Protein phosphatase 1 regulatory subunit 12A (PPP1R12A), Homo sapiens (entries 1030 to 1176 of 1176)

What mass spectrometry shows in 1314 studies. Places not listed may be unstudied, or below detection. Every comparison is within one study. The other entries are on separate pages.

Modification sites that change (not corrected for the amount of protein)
• S507 phosphorylation (O14974): bFGF (50 ng/ml, 5 min) vs PBS, both with DMSO pretreatment — human D425 medulloblastoma cells — 2.2-fold higher (n=3)
• S507 phosphorylation (O14974): bFGF (50 ng/ml, 5 min) vs PBS, both with Prostetin pretreatment — human D425 medulloblastoma cells — 2.2-fold higher (n=3)
• S507 phosphorylation (O14974): 10% serum (10 min) vs untreated — human DLD-1 cells — 3.4-fold higher (n=4)
• S507 phosphorylation (O14974): MRTX1257 (24 h) vs DMSO — human NCI-H358 lung cancer cells — 2.6-fold lower (n=4)
• S507 phosphorylation (O14974): MRTX1257 (72 h) vs DMSO — human NCI-H358 lung cancer cells — 1.4-fold lower (n=4)
• S507 phosphorylation (O14974): 10% serum (10 min) vs untreated — human HaCaT cells — 14-fold higher (n=4)
• S507 phosphorylation (O14974): Salmonella infection (30 min) vs uninfected — human HCT116 cells — 1.7-fold higher (n=3)
• S507 phosphorylation (O14974): 10% serum (10 min) vs untreated — human HepG2 cells — 3.5-fold higher (n=4)
• S507 phosphorylation (O14974): monkeypox virus infection (12 h) vs mock — human foreskin fibroblast HFF-1 cells — 3-fold higher (n=5)
• S507 phosphorylation (O14974): monkeypox virus infection (24 h) vs mock — human foreskin fibroblast HFF-1 cells — 6.1-fold higher (n=5)
• S507 phosphorylation (O14974): activation for 15 min vs unstimulated — human Jurkat T cells — 2.2-fold higher (n=3)
• S507 phosphorylation (O14974): 10% serum (10 min) vs untreated — human MIA PaCa-2 cells — 2.6-fold higher (n=4)
• S507 phosphorylation (O14974): 10% serum (10 min) vs untreated — human ML-1 cells — 3-fold higher (n=4)
• S507 phosphorylation (O14974): cisplatin for 24 h vs untreated, V5 control cells — human OVCAR5 ovarian cancer cells — 1.9-fold higher (n=4)
• S507 phosphorylation (O14974): cisplatin for 24 h vs untreated, V5-CT45 cells — human OVCAR5 ovarian cancer cells — 2.1-fold higher (n=4)
• S507 phosphorylation (O14974): USP7 inhibitor (4 h) vs untreated — human retinal pigment epithelial cells — 1.7-fold higher (n=2)
• S507 phosphorylation (O14974): okadaic acid vs untreated — human retinal pigment epithelial cells — 1.9-fold higher (n=3)
• S507 phosphorylation (O14974): DYRK1B-SFB overexpression (doxycycline, 36 h) vs DYRK1B control line — human RPE1 epithelial cells — 3.8-fold higher (n=2)
• S507 phosphorylation (O14974): kinase-dead DYRK1A(K188R)-SFB vs wild-type DYRK1A-SFB overexpression — human RPE-1 retinal pigment epithelial cells — 1.7-fold higher (n=4)
• S507 phosphorylation (O14974): 2 µM rosiglitazone vs solvent control — differentiated human SGBS adipocytes at day 12 — 5.6-fold lower (n=4)
• S507 phosphorylation (O14974): differentiated adipocytes (solvent) vs preadipocytes — differentiated human SGBS adipocytes at day 12 vs human SGBS preadipocytes — 3-fold lower (n=4)
• S507 phosphorylation (O14974): NGF for 10 min vs unstimulated — human SH-SY5Y neuroblastoma cells stably expressing TrkA — 3.9-fold higher (n=3)
• S507 phosphorylation (O14974): BDNF for 10 min vs unstimulated — human SH-SY5Y neuroblastoma cells stably expressing TrkB — 3.9-fold higher (n=3)
• S507 phosphorylation (O14974): BDNF for 45 min vs unstimulated — human SH-SY5Y neuroblastoma cells stably expressing TrkB — 4.3-fold higher (n=3)
• S507 phosphorylation (O14974): 1Ins analog (10 nM, 15 min) vs unstimulated — human SH-SY5Y neuroblastoma cells, serum-starved for 4 h — quantified only in 1Ins analog (n=6)
• S507 phosphorylation (O14974): SCF (8 min) vs untreated — human skin-derived mast cells cultured from skin — 15-fold higher (n=3)
• S507 phosphorylation (O14974): SCF (8 min) vs untreated — human skin-derived mast cells cultured from foreskin tissue — 15-fold higher (n=3)
• S507 phosphorylation (O14974): 8 days vs 0 min of differentiation — human pluripotent stem cells differentiating into cerebral organoids — 1.5-fold higher (n=4)
• S507 phosphorylation (O14974): LB-100 (4 µM, 12 h) vs untreated — human SW-480 colorectal adenocarcinoma cells — 2.1-fold higher (n=4)
• S507 phosphorylation (O14974): MRTX1257 (24 h) vs DMSO — human SW837 colorectal cancer cells — 1.5-fold lower (n=4)
• S507 phosphorylation (O14974): hypoxia and glucose deprivation vs normoxia and glucose-replete — human T24 bladder cancer cells — 3.5-fold lower (n=3)
• S507 phosphorylation (O14974): FGF3 for 40 min vs untreated, FGFR2 knockout — human T47D breast cancer cells — 34-fold higher (n=3)
• S507 phosphorylation (O14974): 1 µM ALGERNON (72 h) vs untreated — human U251 glioblastoma cells — 3.4-fold higher (n=4)
• S507 phosphorylation (O14974): ionizing irradiation vs untreated, RNA-Bee lysis — human U2OS osteosarcoma cells — 1.5-fold higher (n=3)
• S507 phosphorylation (O14974): trametinib (1 µM, 2 h) vs DMSO — human WM239a melanoma cells stably expressing BRAF V600E — 11-fold lower (n=4)
• S507 phosphorylation (O14974): 100 nM trametinib (2 h) vs DMSO — human WM239a melanoma cells stably transfected with empty vector — 15-fold lower (n=4)
• S509 phosphorylation (O14974): 10% serum (10 min) vs untreated — human DLD-1 cells — 22-fold lower (n=4)
• S509 phosphorylation (O14974): Salmonella infection (30 min) vs uninfected — human HCT116 cells — 1.5-fold higher (n=3)
• S509 phosphorylation (O14974): monkeypox virus infection (12 h) vs mock — human foreskin fibroblast HFF-1 cells — 3.7-fold higher (n=5)
• S509 phosphorylation (O14974): monkeypox virus infection (24 h) vs mock — human foreskin fibroblast HFF-1 cells — 2.8-fold higher (n=5)
• S509 phosphorylation (O14974): 10% serum (10 min) vs untreated — human MIA PaCa-2 cells — 96-fold lower (n=4)
• S509 phosphorylation (O14974): 10% serum (10 min) vs untreated — human ML-1 cells — 20-fold lower (n=4)
• S509 phosphorylation (O14974): cisplatin for 24 h vs untreated, V5 control cells — human OVCAR5 ovarian cancer cells — 2.8-fold higher (n=4)
• S509 phosphorylation (O14974): cisplatin for 24 h vs untreated, V5-CT45 cells — human OVCAR5 ovarian cancer cells — 3.5-fold higher (n=4)
• S509 phosphorylation (O14974): vvDD-IL2 vaccinia virus infection vs mock — human PANC-1 pancreatic carcinoma cells — 1.4-fold higher (n=4)
• S509 phosphorylation (O14974): kinase-dead DYRK1A(K188R)-SFB vs wild-type DYRK1A-SFB overexpression — human RPE-1 retinal pigment epithelial cells — 2.1-fold higher (n=4)
• S509 phosphorylation (O14974): 2 µM rosiglitazone vs solvent control — differentiated human SGBS adipocytes at day 12 — 7.1-fold lower (n=4)
• S509 phosphorylation (O14974): MRTX1257 (24 h) vs DMSO — human SW837 colorectal cancer cells — 1.5-fold lower (n=4)
• S526 phosphorylation (O14974): 30 min anti-IgM stimulation vs unstimulated, both with DMSO solvent — human BL-2 Burkitt lymphoma cells — 2.6-fold higher (n=2)
• S527 phosphorylation (O14974): MRTX1257 (24 h) vs DMSO — human MIA PaCa-2 pancreatic cancer cells — 2.1-fold higher (n=4)
• S527 phosphorylation (O14974): 4 days vs 0 min of differentiation — human pluripotent stem cells differentiating into cerebral organoids — 1.6-fold higher (n=4)
• S527 phosphorylation (O14974): 8 days vs 0 min of differentiation — human pluripotent stem cells differentiating into cerebral organoids — 2.1-fold higher (n=4)
• S591 phosphorylation (O14974): 10% serum (10 min) vs untreated — human cardiac myocytes (HCM) in culture — 200-fold lower (n=4)
• S601 phosphorylation (O14974): kinase-dead DYRK1A(K188R)-SFB vs wild-type DYRK1A-SFB overexpression — human RPE-1 retinal pigment epithelial cells — 1.8-fold lower (n=4)
• S618 phosphorylation (O14974): HBSS starvation (1 h) vs fed DMEM — human A549 cells — 3.3-fold higher (n=6)
• S618 phosphorylation (O14974): 30 min anti-IgM stimulation vs unstimulated, both with DMSO solvent — human BL-2 Burkitt lymphoma cells — 2.1-fold higher (n=2)
• S618 phosphorylation (O14974): 10% serum (10 min) vs untreated — human HaCaT cells — 68-fold higher (n=4)
• S618 phosphorylation (O14974): USP7 inhibitor (2 h) vs untreated — human retinal pigment epithelial cells — 1.5-fold higher (n=3)
• S618 phosphorylation (O14974): USP7 inhibitor (4 h) vs untreated — human retinal pigment epithelial cells — 1.8-fold higher (n=2)
• S618 phosphorylation (O14974): okadaic acid vs untreated — human retinal pigment epithelial cells — 1.4-fold higher (n=3)
• S668 phosphorylation (O14974): 30 min anti-IgM stimulation vs unstimulated, both with DMSO solvent — human BL-2 Burkitt lymphoma cells — 1.5-fold higher (n=2)
• S668 phosphorylation (O14974): 10% serum (10 min) vs untreated — human DLD-1 cells — 5.4-fold higher (n=4)
• S668 phosphorylation (O14974): 10% serum (10 min) vs untreated — human HaCaT cells — 3.9-fold higher (n=4)
• S668 phosphorylation (O14974): glucagon vs vehicle — human hepatocellular carcinoma cells, phosphopeptide-enriched — quantified only in glucagon (n=4)
• S668 phosphorylation (O14974): 10% serum (10 min) vs untreated — human ML-1 cells — 10-fold higher (n=4)
• S668 phosphorylation (O14974): 2 µM rosiglitazone vs solvent control — differentiated human SGBS adipocytes at day 12 — 2.2-fold lower (n=4)
• S668 phosphorylation (O14974): differentiated adipocytes (solvent) vs preadipocytes — differentiated human SGBS adipocytes at day 12 vs human SGBS preadipocytes — 12-fold lower (n=4)
• S695 phosphorylation (O14974): RICTOR shRNA vs scrambled shRNA, both not irradiated — human ACHN kidney cancer cells with RICTOR shRNA vs human ACHN kidney cancer cells with scrambled shRNA — 2.6-fold lower (n=4)
• S695 phosphorylation (O14974): 10% serum (10 min) vs untreated — human cardiac myocytes (HCM) in culture — 3.5-fold higher (n=4)
• S695 phosphorylation (O14974): 10% serum (10 min) vs untreated — human DLD-1 cells — 7.6-fold higher (n=4)
• S695 phosphorylation (O14974): 10% serum (10 min) vs untreated — human ML-1 cells — 15-fold higher (n=4)
• S695 phosphorylation (O14974): 2 µM rosiglitazone vs solvent control — differentiated human SGBS adipocytes at day 12 — 5.6-fold lower (n=4)
• S852 phosphorylation (O14974): 2 µM rosiglitazone vs solvent control — differentiated human SGBS adipocytes at day 12 — 2.1-fold lower (n=4)
• S862 phosphorylation (O14974): differentiated adipocytes (solvent) vs preadipocytes — differentiated human SGBS adipocytes at day 12 vs human SGBS preadipocytes — 1.9-fold lower (n=4)
• S862 phosphorylation (O14974): MRTX1257 (72 h) vs DMSO — human SW837 colorectal cancer cells — 1.6-fold higher (n=4)
• S871 phosphorylation (O14974): CRP-XL (10 µg/ml, 5 min) vs resting — washed blood platelets from healthy adult volunteers — 1.4-fold lower (n=5)
• S871 phosphorylation (O14974): okadaic acid vs untreated — human retinal pigment epithelial cells — 1.4-fold lower (n=3)
• S871 phosphorylation (O14974): differentiated adipocytes (solvent) vs preadipocytes — differentiated human SGBS adipocytes at day 12 vs human SGBS preadipocytes — 1.8-fold lower (n=4)
• S886 phosphorylation (O14974): okadaic acid vs untreated — human retinal pigment epithelial cells — 3.7-fold higher (n=3)
• S903 phosphorylation (O14974): 10% serum (10 min) vs untreated — human MIA PaCa-2 cells — 18-fold higher (n=4)
• S903 phosphorylation (O14974): 10% serum (10 min) vs untreated — human ML-1 cells — 1.9-fold higher (n=4)
• S903 phosphorylation (O14974): okadaic acid vs untreated — human retinal pigment epithelial cells — 2.5-fold higher (n=3)
• S903 phosphorylation (O14974): DYRK1A(WT)-SFB overexpression vs parental — human RPE-1 retinal pigment epithelial cells — 1.4-fold lower (n=4)
• S903 phosphorylation (O14974): 2 µM rosiglitazone vs solvent control — differentiated human SGBS adipocytes at day 12 — 2.2-fold lower (n=4)
• S908 phosphorylation (O14974): kinase-dead DYRK1A(K188R)-SFB vs wild-type DYRK1A-SFB overexpression — human RPE-1 retinal pigment epithelial cells — 1.6-fold lower (n=4)
• S910 phosphorylation (O14974): hypoxia and glucose deprivation vs normoxia and glucose-replete — human 5637 bladder cancer cells — 5.4-fold higher (n=3)
• S910 phosphorylation (O14974): 30 min anti-IgM stimulation vs unstimulated, both with DMSO solvent — human BL-2 Burkitt lymphoma cells — 1.7-fold higher (n=2)
• S910 phosphorylation (O14974): 10% serum (10 min) vs untreated — human HaCaT cells — 1.6-fold higher (n=4)
• S910 phosphorylation (O14974): Salmonella infection (30 min) vs uninfected — human HCT116 cells — 1.6-fold higher (n=3)
• S910 phosphorylation (O14974): Salmonella infection (2 h) vs uninfected — human HCT116 cells — 1.5-fold higher (n=3)
• S910 phosphorylation (O14974): activation for 15 min vs unstimulated — human Jurkat T cells — 1.8-fold lower (n=3)
• S910 phosphorylation (O14974): activation for 6 h vs unstimulated — human Jurkat T cells — 2.3-fold lower (n=3)
• S910 phosphorylation (O14974): 10% serum (10 min) vs untreated — human ML-1 cells — 1.6-fold higher (n=4)
• S910 phosphorylation (O14974): cisplatin for 24 h vs untreated, V5 control cells — human OVCAR5 ovarian cancer cells — 2-fold lower (n=4)
• S910 phosphorylation (O14974): cisplatin for 24 h vs untreated, V5-CT45 cells — human OVCAR5 ovarian cancer cells — 2.5-fold lower (n=4)
• S910 phosphorylation (O14974): differentiated adipocytes (solvent) vs preadipocytes — differentiated human SGBS adipocytes at day 12 vs human SGBS preadipocytes — 6.8-fold lower (n=4)
• S910 phosphorylation (O14974): SCF (8 min) vs untreated — human skin-derived mast cells cultured from skin — 2.2-fold higher (n=3)
• S910 phosphorylation (O14974): hypoxia and glucose deprivation vs normoxia and glucose-replete — human T24 bladder cancer cells — 4.5-fold higher (n=3)
• S912 phosphorylation (O14974): USP7 inhibitor (2 h) vs untreated — human retinal pigment epithelial cells — 1.7-fold higher (n=3)
• S912 phosphorylation (O14974): USP7 inhibitor (4 h) vs untreated — human retinal pigment epithelial cells — 2.2-fold higher (n=2)
• S912 phosphorylation (O14974): okadaic acid vs untreated — human retinal pigment epithelial cells — 1.6-fold higher (n=3)
• S995 phosphorylation (O14974): 30 min anti-IgM stimulation vs unstimulated, both with DMSO solvent — human BL-2 Burkitt lymphoma cells — 1.4-fold higher (n=2)
• S995 phosphorylation (O14974): tamoxifen-resistant (TAMR) vs parental, both serum-starved and unstimulated — human MCF7 breast cancer cells — 3.6-fold higher (n=3)
• S995 phosphorylation (O14974): USP7 inhibitor (2 h) vs untreated — human retinal pigment epithelial cells — 1.5-fold higher (n=3)
• S995 phosphorylation (O14974): USP7 inhibitor (4 h) vs untreated — human retinal pigment epithelial cells — 1.6-fold higher (n=2)
• S995 phosphorylation (O14974): okadaic acid vs untreated — human retinal pigment epithelial cells — 1.9-fold higher (n=3)
• S995 phosphorylation (O14974): DYRK1B-SFB overexpression (doxycycline, 36 h) vs DYRK1B control line — human RPE1 epithelial cells — 1.3-fold higher (n=2)
• S995 phosphorylation (O14974): kinase-dead DYRK1A(K188R)-SFB vs wild-type DYRK1A-SFB overexpression — human RPE-1 retinal pigment epithelial cells — 1.3-fold lower (n=4)
• S995 phosphorylation (O14974): 2 µM rosiglitazone vs solvent control — differentiated human SGBS adipocytes at day 12 — 1.9-fold lower (n=4)
• S995 phosphorylation (O14974): differentiated adipocytes (solvent) vs preadipocytes — differentiated human SGBS adipocytes at day 12 vs human SGBS preadipocytes — 3.6-fold lower (n=4)
• S995 phosphorylation (O14974): LB-100 (4 µM, 12 h) vs untreated — human SW-480 colorectal adenocarcinoma cells — 4.8-fold higher (n=4)
• T406 phosphorylation (O14974): 10% serum (10 min) vs untreated — human BT-474 cells — 4.8-fold higher (n=4)
• T406 phosphorylation (O14974): 10% serum (10 min) vs untreated — human DLD-1 cells — 2.5-fold higher (n=4)
• T406 phosphorylation (O14974): 10 µM ALGERNON (72 h) vs untreated — human U251 glioblastoma cells — 2.4-fold higher (n=4)
• T408 phosphorylation (O14974): hypoxia and glucose deprivation vs normoxia and glucose-replete — human 5637 bladder cancer cells — 2.5-fold lower (n=3)
• T408 phosphorylation (O14974): differentiated adipocytes (solvent) vs preadipocytes — differentiated human SGBS adipocytes at day 12 vs human SGBS preadipocytes — quantified only in preadipocytes (n=4)
• T443 phosphorylation (O14974): USP7 inhibitor (2 h) vs untreated — human retinal pigment epithelial cells — 2.2-fold lower (n=3)
• T443 phosphorylation (O14974): USP7 inhibitor (4 h) vs untreated — human retinal pigment epithelial cells — 2.2-fold lower (n=2)
• T443 phosphorylation (O14974): 2 µM rosiglitazone vs solvent control — differentiated human SGBS adipocytes at day 12 — 2.9-fold lower (n=4)
• T443 and/or Y446 phosphorylation (O14974): 10% serum (10 min) vs untreated — human cardiac myocytes (HCM) in culture — 2.3-fold higher (n=4)
• T453 phosphorylation (O14974): 8 days vs 0 min of differentiation — human pluripotent stem cells differentiating into cerebral organoids — 1.3-fold higher (n=4)
• T508 phosphorylation (O14974): 24 h after ionizing irradiation vs not irradiated, scrambled shRNA — human ACHN kidney cancer cells with scrambled shRNA — 5-fold lower (n=4)
• T508 phosphorylation (O14974): Salmonella infection (30 min) vs uninfected — human HCT116 cells — 1.7-fold higher (n=3)
• T508 phosphorylation (O14974): USP7 inhibitor (2 h) vs untreated — human retinal pigment epithelial cells — 1.4-fold higher (n=3)
• T508 phosphorylation (O14974): USP7 inhibitor (4 h) vs untreated — human retinal pigment epithelial cells — 2-fold higher (n=2)
• T508 phosphorylation (O14974): okadaic acid vs untreated — human retinal pigment epithelial cells — 2.1-fold higher (n=3)
• T508 phosphorylation (O14974): 2 µM rosiglitazone vs solvent control — differentiated human SGBS adipocytes at day 12 — 1.5-fold lower (n=4)
• T508 phosphorylation (O14974): 8 days vs 0 min of differentiation — human pluripotent stem cells differentiating into cerebral organoids — 1.6-fold higher (n=4)
• T508 phosphorylation (O14974): MRTX1257 (24 h) vs DMSO — human SW837 colorectal cancer cells — 1.4-fold lower (n=4)
• T696 phosphorylation (O14974): RICTOR shRNA vs scrambled shRNA, both not irradiated — human ACHN kidney cancer cells with RICTOR shRNA vs human ACHN kidney cancer cells with scrambled shRNA — 1.8-fold lower (n=4)
• T696 phosphorylation (O14974): Salmonella infection (30 min) vs uninfected — human HCT116 cells — 1.6-fold higher (n=3)
• T696 phosphorylation (O14974): activation for 15 min vs unstimulated — human Jurkat T cells — 3-fold lower (n=3)
• T696 phosphorylation (O14974): activation for 6 h vs unstimulated — human Jurkat T cells — 4.7-fold lower (n=3)
• T696 phosphorylation (O14974): vvDD-IL2 vaccinia virus infection vs mock — human PANC-1 pancreatic carcinoma cells — 1.8-fold lower (n=4)
• T696 phosphorylation (O14974): 2 µM rosiglitazone vs solvent control — differentiated human SGBS adipocytes at day 12 — 4.6-fold lower (n=4)
• T700 phosphorylation (O14974): DYRK1B-SFB overexpression (doxycycline, 36 h) vs DYRK1B control line — human RPE1 epithelial cells — 2.5-fold higher (n=2)
• T853 phosphorylation (O14974): 2 µM rosiglitazone vs solvent control — differentiated human SGBS adipocytes at day 12 — 2.4-fold lower (n=4)
• T859 phosphorylation (O14974): differentiated adipocytes (solvent) vs preadipocytes — differentiated human SGBS adipocytes at day 12 vs human SGBS preadipocytes — 1.9-fold lower (n=4)
• T873 phosphorylation (O14974): differentiated adipocytes (solvent) vs preadipocytes — differentiated human SGBS adipocytes at day 12 vs human SGBS preadipocytes — 2-fold lower (n=4)
• Y446 phosphorylation (O14974): DYRK1A(WT)-SFB overexpression vs parental — human RPE-1 retinal pigment epithelial cells — 1.5-fold lower (n=4)
• Y496 phosphotyrosine (O14974): BTK L528W vs wild-type BTK, both DMSO-treated — human TMD8 lymphoma cells expressing BTK — 1.6-fold lower (n=2)
• Y496 phosphotyrosine (O14974): pirtobrutinib vs DMSO in wild-type BTK cells — human TMD8 lymphoma cells expressing BTK — 1.4-fold lower (n=2)
• Y549 phosphotyrosine (O14974): pirtobrutinib vs DMSO in wild-type BTK cells — human TMD8 lymphoma cells expressing BTK — 1.5-fold lower (n=2)
• Y549 phosphotyrosine (O14974): pirtobrutinib vs DMSO in BTK L528W cells — human TMD8 lymphoma cells expressing BTK — 2-fold lower (n=3)
• Y766 phosphorylation (O14974): imatinib vs untreated in K562 — human K562 chronic myeloid leukemia cells and their imatinib-resistant derivative ImR — 1.9-fold lower (n=4)
• Y890 phosphorylation (O14974): imatinib vs untreated in K562 — human K562 chronic myeloid leukemia cells and their imatinib-resistant derivative ImR — quantified only in K562 untreated (n=4)
• Y911 phosphorylation (O14974): CRP-XL (10 µg/ml, 5 min) vs resting — washed blood platelets from healthy adult volunteers — 4.2-fold higher (n=5)